# Vitis vinifera VIT_18s0001g12730 (Gamma carbonic anhydrase 1, mitochondrial) [A5C3G7]

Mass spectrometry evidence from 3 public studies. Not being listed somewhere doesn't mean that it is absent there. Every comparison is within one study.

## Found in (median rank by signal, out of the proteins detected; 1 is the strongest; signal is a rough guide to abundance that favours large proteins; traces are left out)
  leaf petiole (Vitis vinifera with Grapevine red blotch virus) — rank 280 of 4000 (1 study)
  leaf — rank 260 of 2900 (1 study)
  leaf (Vitis vinifera with Grapevine red blotch virus) — rank 260 of 3000 (1 study)
  leaf petiole — rank 320 of 3900 (1 study)
  berry skin (Vitis vinifera with Vitis berlandieri with Vitis riparia) — rank 200 of 1000 (1 study)
  berry skin (Vitis vinifera with Vitis labrusca) — rank 200 of 820 (1 study)
  young leaf (Vitis vinifera with Grapevine red blotch virus) — rank 350 of 2400 (1 study)
  young leaf — rank 350 of 2400 (1 study)
  berry skin — rank 240 of 1000 (1 study)
  berry mesocarp — rank 410 of 1400 (1 study)